== NADH-ubiquinone oxidoreductase chain 5 (MT-ND5), Gallus gallus ==

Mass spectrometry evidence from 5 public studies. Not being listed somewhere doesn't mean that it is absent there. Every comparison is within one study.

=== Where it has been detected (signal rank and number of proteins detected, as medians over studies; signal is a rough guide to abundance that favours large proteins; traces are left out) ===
- breast muscle	rank 680 of 1300 (1 study)
- DT40 cells	rank 2400 of 4100 (1 study)
- midbrain	rank 3500 of 5800 (1 study)

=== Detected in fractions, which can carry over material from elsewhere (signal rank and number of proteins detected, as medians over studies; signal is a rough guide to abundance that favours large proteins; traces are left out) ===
- pectoralis major muscle, sarcoplasmic reticulum	rank 450 of 1700 (1 study)

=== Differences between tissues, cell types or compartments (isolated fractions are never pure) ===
- migrasomes (trypsin) vs cell body — Gallus gallus embryo cells — 1.8-fold higher (n=2)